**HIR1 – Protein HIR1 in Saccharomyces cerevisiae**

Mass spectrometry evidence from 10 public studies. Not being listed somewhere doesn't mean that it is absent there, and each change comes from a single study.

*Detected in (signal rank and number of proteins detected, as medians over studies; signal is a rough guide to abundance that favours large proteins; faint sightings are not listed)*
cultured cells  rank 2600 of 4000 (5 studies, 1300 to 3000)

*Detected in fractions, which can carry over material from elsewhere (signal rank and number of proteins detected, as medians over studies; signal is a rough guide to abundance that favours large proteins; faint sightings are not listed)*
cultured cells, chromatin  rank 580 of 4600 (1 study)

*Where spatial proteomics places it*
nucleus  yeast cells

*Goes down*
tunicamycin (4 h) vs untreated, in rpn4 deletion cells — wild-type Saccharomyces cerevisiae cells grown in SCD medium — 2.6-fold (n=4)
Zeocin vs untreated, in wild-type cells — chromatin fraction of alpha-factor G1-arrested Saccharomyces cerevisiae cells — 1.5-fold (n=3)

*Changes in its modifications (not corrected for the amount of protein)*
S507 phosphorylation (P32479): nitrogen starvation vs exponential growth, wild type — Saccharomyces cerevisiae wild-type cells grown in synthetic dextrose complete medium — 2.6-fold higher (n=6)
S610 phosphorylation (P32479): starvation vs exponential growth — Saccharomyces cerevisiae BY4741 cells — 1.7-fold lower (n=2)